## DENND4B (DENN domain-containing protein 4B), Homo sapiens

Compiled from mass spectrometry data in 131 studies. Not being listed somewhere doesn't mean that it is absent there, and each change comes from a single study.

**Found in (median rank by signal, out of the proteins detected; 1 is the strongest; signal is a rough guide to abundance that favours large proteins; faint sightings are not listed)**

- CD8+ CAR-T cells: rank 1600 of 6400 (1 study)
- intermediate monocytes: rank 1600 of 4100 (1 study)
- THP-1 macrophages (Homo sapiens with Vaccinia virus): rank 2300 of 7200 (1 study)
- white matter: rank 2300 of 6900 (1 study)
- iPSC-derived macrophages: rank 2500 of 7200 (2 studies, 2000 to 3000)
- THP-1 macrophages: rank 2300 of 5500 (7 studies, 1600 to 2400)
- temporal cortex: rank 2200 of 4800 (2 studies, 2100 to 2300)
- prefrontal cortex: rank 2900 of 8500 (1 study)
- macrophages: rank 1900 of 3600 (2 studies, 1800 to 2000)
- monocyte-derived mature dendritic cells (Homo sapiens with Human alphaherpesvirus 1): rank 2200 of 3900 (1 study)
- NCI-H929 cells: rank 3300 of 8500 (1 study)
- THP-1 cells: rank 2800 of 5900 (10 studies, middle half 2000 to 3500)
- blood neutrophils: rank 2400 of 4300 (5 studies, 2000 to 2600)
- bronchoalveolar lavage fluid: rank 2500 of 4600 (1 study)
- monocyte-derived mature dendritic cells: rank 2300 of 3900 (1 study)
- monocyte-derived macrophages: rank 2900 of 5800 (4 studies, 2000 to 4000)
- mature monocyte-derived dendritic cells (Homo sapiens with human herpesvirus 1): rank 2300 of 3800 (1 study)
- mature monocyte-derived dendritic cells: rank 2400 of 3800 (1 study)
- substantia nigra: rank 2800 of 5200 (1 study)
- skin: rank 2300 of 3400 (1 study)
- premotor cortex: rank 2500 of 3700 (1 study)
- monocytes: rank 2400 of 3400 (1 study)
- OPM-2 cells: rank 3700 of 8100 (1 study)
- iPSC-derived microglia: rank 3400 of 6700 (2 studies, 2700 to 4100)
- microglia: rank 3600 of 7200 (1 study)
- cerebral cortex: rank 3300 of 6100 (2 studies, 3200 to 3400)
- D283 Med cells: rank 4100 of 9600 (1 study)
- monocyte-derived mature dendritic cells (Homo sapiens with Human alphaherpesvirus 2): rank 2600 of 3900 (1 study)
- entorhinal cortex: rank 3000 of 4800 (1 study)
- pleura: rank 3200 of 5500 (1 study)
- THP-1 cells (Homo sapiens with Semliki Forest virus): rank 3000 of 4900 (1 study)
- mature monocyte-derived dendritic cells (Homo sapiens with human herpesvirus 2): rank 2700 of 3800 (1 study)
- peripheral blood mononuclear cells: rank 3400 of 6100 (4 studies, 2700 to 4500)
- perirhinal cortex: rank 3100 of 4900 (1 study)
- bone marrow plasma cells: rank 3500 of 5900 (1 study)
- SKM-1 cells: rank 3500 of 6000 (1 study)
- neutrophils: rank 3200 of 5000 (1 study)
- NB1 cells: rank 4200 of 8300 (2 studies, 2900 to 5500)
- SK-BR-3 cells: rank 3500 of 5600 (1 study)
- Flp-In T-REx 293 cells: rank 4400 of 8300 (1 study)
- JJN-3 cells: rank 4400 of 8400 (1 study)
- brain: rank 3500 of 5100 (3 studies, 2300 to 4300)
- LP-1 cells: rank 4400 of 8100 (1 study)
- RC-K8 cells: rank 4400 of 7800 (1 study)
- T47D cells: rank 3700 of 5600 (1 study)
- T cells: rank 3600 of 5100 (1 study)
- SUM159PT cells: rank 3800 of 5600 (1 study)
- MEG-01 cells: rank 4300 of 7400 (1 study)
- MV4-11 cells: rank 4500 of 8100 (2 studies, 3400 to 5700)
- TEX cells: rank 4200 of 6800 (1 study)
- UT-7 cells: rank 3900 of 5900 (1 study)
- Ramos cells: rank 4200 of 6800 (1 study)
- JeKo-1 cells: rank 3800 of 5500 (1 study)
- medulloblastoma: rank 4700 of 8200 (1 study)
- medulloblastoma tumor: rank 4800 of 8300 (1 study)
- SEM cells: rank 4800 of 8100 (1 study)
- BT-474 cells: rank 4700 of 7700 (2 studies, 3100 to 6300)
- Mono-Mac-6 cells: rank 4100 of 6000 (1 study)
- lymphoma cell lines: rank 5100 of 9100 (1 study)
- heart left ventricle: rank 4400 of 6800 (2 studies, 3800 to 5100)
- MM6 cells: rank 4100 of 5900 (1 study)
- 22Rv1 cells: rank 4600 of 7000 (2 studies, 4500 to 4600)
- lung: rank 5400 of 9800 (2 studies, 5200 to 5500)
- HAP1 cells: rank 4700 of 7100 (1 study)
- OCI-Ly1 cells: rank 5000 of 7900 (1 study)
- U2OS cells: rank 5300 of 8700 (1 study)
- cultured cancer cells: rank 5200 of 8300 (1 study)
- MDA-MB-468 cells: rank 5200 of 8200 (2 studies, 3600 to 6800)
- cultured breast cell line: rank 4800 of 6900 (1 study)
- iPSC-derived neuronal cells: rank 5000 of 7600 (1 study)
- iPSC-derived dopaminergic neurons: rank 5500 of 8800 (1 study)
- KBM-7 cells: rank 5100 of 7500 (1 study)
- A549 cells: rank 5300 of 7900 (1 study)
- MEL202 R625G-DEG cells: rank 5300 of 7900 (1 study)
- kidney tubular epithelial cells: rank 5800 of 9200 (1 study)
- NALM-6 cells: rank 5400 of 8100 (1 study)
- IMR-90 cells: rank 5200 of 7500 (1 study)
- SH-SY5Y cells: rank 6000 of 9400 (5 studies, 3100 to 6500)
- endothelial colony forming cells: rank 5600 of 8300 (1 study)
- K562 cells: rank 5600 of 8100 (1 study)
- MM.1S cells: rank 5700 of 8300 (1 study)
- iPSC-derived cardiomyocytes: rank 6900 of 11000 (1 study)
- HEK293 cells: rank 6300 of 9000 (3 studies, 5400 to 7300)
- HEK293T cells: rank 6600 of 9600 (3 studies, 5600 to 6900)
- colorectal tumor: rank 7000 of 10000 (1 study)
- LS180 cells: rank 7300 of 11000 (1 study)
- SK-MEL-28 cells: rank 7400 of 11000 (1 study)

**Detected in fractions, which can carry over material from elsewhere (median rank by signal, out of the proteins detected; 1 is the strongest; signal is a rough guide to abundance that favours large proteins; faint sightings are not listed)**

- brain microvascular endothelial cells, extracellular vesicles: rank 210 of 2900 (1 study)

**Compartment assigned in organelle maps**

- cytosol (UniProt gives Golgi): THP-1 cells
- chromatin (UniProt gives Golgi): THP-1 cells

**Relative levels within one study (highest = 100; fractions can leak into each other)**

- haematopoietic and lymphoid cancer cell lines 100, thyroid cancer cells 77, ovary cancer cell lines 49, central nervous system cancer cell lines 47, down to endometrium cancer cell lines 28
- COG-LL-355h cells 100, MHH-CALL-4 cells 79, TALL-104 cells 79, MN-60 cells 78, down to MOLT-4 cells 29

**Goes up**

- 22Rv1 prostate cancer cells vs benign RWPE-1 cells, both in MEM, in human 22Rv1 prostate cancer cells vs human RWPE-1 benign prostate epithelial cells: 3.5-fold (n=3)
- influenza A virus infection (18 h) vs mock, in human A549 cells: 2-fold (n=3)
- ancestral SARS-CoV-2 (3 days) vs not infected, in human Calu-3 lung adenocarcinoma cells: 1.3-fold (n=3)
- cortical organoids (IDMA medium) vs undifferentiated iPSCs, in 10-week cortical organoids differentiated from human induced pluripotent stem cells vs human induced pluripotent stem cells (UCLiOO017-A-1 line): quantified only in IDMA organoid (n=3)
- 14 days of differentiation (PBS) vs undifferentiated, in human neural stem cells differentiated in culture for 14 days vs human neural stem cells in culture: 2-fold (n=3)
- Ngn2-induced neurons (18 days) vs hiPSCs, in human hiPSC-derived Ngn2-induced neurons vs human hiPSCs: 8-fold (n=2)
- day 8 vs day 0 of neuronal differentiation, in H9 human embryonic stem cells differentiating into induced neurons by NGN2 induction: 1.6-fold (n=2)
- day 10 vs day 0 of neuronal differentiation, in H9 human embryonic stem cells differentiating into induced neurons by NGN2 induction: 1.7-fold (n=2)
- day 12 vs day 0 of neuronal differentiation, in H9 human embryonic stem cells differentiating into induced neurons by NGN2 induction: 1.7-fold (n=2)
- day 7 of neuronal induction vs undifferentiated iPSCs, in human iPSC-derived cells carrying doxycycline-inducible NGN2, cultured feeder-free: 1.8-fold (n=3)
- day 14 of neuronal induction vs undifferentiated iPSCs, in human iPSC-derived cells carrying doxycycline-inducible NGN2, cultured feeder-free: 2.2-fold (n=3)
- day 10 of neuronal differentiation vs undifferentiated iPSCs, in human KOLF2.1J iPSCs differentiated into neurons in culture: 2-fold (n=5)
- day 14 of neuronal differentiation vs undifferentiated iPSCs, in human KOLF2.1J iPSCs differentiated into neurons in culture: 2.1-fold (n=5)
- day 21 of neuronal differentiation vs undifferentiated iPSCs, in human KOLF2.1J iPSCs differentiated into neurons in culture: 2.9-fold (n=5)
- day 28 of neuronal differentiation vs undifferentiated iPSCs, in human KOLF2.1J iPSCs differentiated into neurons in culture: 2.8-fold (n=5)
- chronic BRAF-inhibitor resistant vs parental, both DMSO-treated, in human K029A melanoma cells: 1.8-fold (n=3)
- M1 macrophages vs monocytes, in monocyte-derived myeloid cells from healthy human blood donors vs monocytes from healthy human blood donors: 2.4-fold (n=3)
- M2 macrophages vs monocytes, in monocyte-derived myeloid cells from healthy human blood donors vs monocytes from healthy human blood donors: 2.4-fold (n=3)
- M2c (M-CSF, then IL-10) vs M1 (GM-CSF, then LPS and IFN-γ), in primary human monocyte-derived macrophages differentiated in vitro from blood CD14+ monocytes: quantified only in M2c (n=4)
- PC3 prostate cancer cells vs benign RWPE-1 cells, both in MEM, in human PC3 prostate cancer cells vs human RWPE-1 benign prostate epithelial cells: 2.4-fold (n=3)
- CTCF degradation by IAA (48 h) vs untreated, in human SEM B-cell acute lymphoblastic leukemia cells carrying an auxin-inducible degron on CTCF: 1.4-fold (n=3)

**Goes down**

- CR-1-31-B (10 nM, 36 h) vs DMSO, in human A375 melanoma cells: 2.1-fold (n=4)
- development group (neonates and infants) vs children and adults, in brain microvessels isolated from post-mortem human cortex: 5.1-fold (n=10)
- 5 µM FRB44 vs untreated, in patient-derived GNS166 glioma stem cells cultured as adherent neural stem cell cultures: 1.8-fold (n=4)
- 5 µM FRB56 vs untreated, in patient-derived GNS166 glioma stem cells cultured as adherent neural stem cell cultures: 1.8-fold (n=4)
- chronic heat stress 39 °C for 1 day vs 37 °C, Hsp90α knockout, in human HEK293T cells: 1.8-fold (n=3)
- DMAG-17 (3 days) vs untreated, in proliferative early-passage human IMR90 lung fibroblasts: 2.2-fold (n=3)
- reconditioning with whole blood vs decellularized, in tissue-engineered human veins: 1.7-fold (n=15)

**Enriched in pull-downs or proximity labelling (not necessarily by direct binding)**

- TurboID-TMEM120A vs TurboID-NES, in streptavidin pull-downs from ER membrane fractions of human HEK293T cells treated with oleic acid: 5.1-fold (n=3)
- EPHA2-BirA*-FLAG BioID vs YFP-BirA*-FLAG control, in streptavidin pull-downs from human HEK293 T-REx cells expressing BirA*-FLAG fusions, induced with tetracycline and treated with biotin: quantified only in EPHA2 BioID (n=3)
- EV RNA-tagged pull-down vs control, 3 h co-incubation, in RNA-binding protein pull-downs from human Jurkat T cells co-incubated with EVs from RBE cells: 5.1-fold (n=3)
- StcE E447D pull-down vs unenriched lysate, in StcE E447D mucin pull-downs from human K562 leukemia cell lysate vs human K562 leukemia cell lysate: 13-fold (n=3)

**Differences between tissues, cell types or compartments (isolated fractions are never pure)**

- nucleus vs cytosol, resting cells, in Homo sapiens CD4+ T cells: 2.1-fold lower (n=3)
- membrane/organelle fraction vs cytosol, resting cells, in Homo sapiens CD4+ T cells: 1.8-fold lower (n=3)

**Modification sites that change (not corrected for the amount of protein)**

- S1092 phosphorylation (O75064): 10% serum (10 min) vs untreated, in human cardiac myocytes (HCM) in culture: 2.2-fold lower (n=4)
- S299 phosphorylation (O75064): 30 min anti-IgM stimulation vs unstimulated, both with DMSO solvent, in human BL-2 Burkitt lymphoma cells: 1.6-fold higher (n=2)
- S732 phosphorylation (O75064): DYRK1B-SFB overexpression (doxycycline, 36 h) vs DYRK1B control line, in human RPE1 epithelial cells: 1.4-fold higher (n=2)
- S736 phosphorylation (O75064): 4 days vs 0 min of differentiation, in human pluripotent stem cells differentiating into cerebral organoids: 1.7-fold lower (n=4)
- S953 phosphorylation (O75064): 4 days vs 0 min of differentiation, in human pluripotent stem cells differentiating into cerebral organoids: 1.7-fold lower (n=4)
- T942 phosphorylation (O75064): 30 min anti-IgM stimulation vs unstimulated, both with DMSO solvent, in human BL-2 Burkitt lymphoma cells: 1.4-fold higher (n=2)